Acyl-CoA synthetase (SAOUHSC_00144) in Staphylococcus aureus

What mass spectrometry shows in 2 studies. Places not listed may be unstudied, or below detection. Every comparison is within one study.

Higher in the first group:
• Staphylococcus aureus NCTC 8325 cells grown in B medium | sorafenib-resistant isolate (3rd) vs wild type | 6.9-fold (n=4)
• Staphylococcus aureus USA300 JE2 strains grown in Mueller-Hinton broth | monensin-resistant mutant 1 vs susceptible parent strain | 1.3-fold (n=2)

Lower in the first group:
• Staphylococcus aureus USA300 JE2 strains grown in Mueller-Hinton broth | monensin-resistant mutant 2 vs susceptible parent strain | 3.1-fold (n=2)
• Staphylococcus aureus USA300 JE2 strains grown in Mueller-Hinton broth | monensin-resistant mutant 4 vs susceptible parent strain | 1.8-fold (n=2)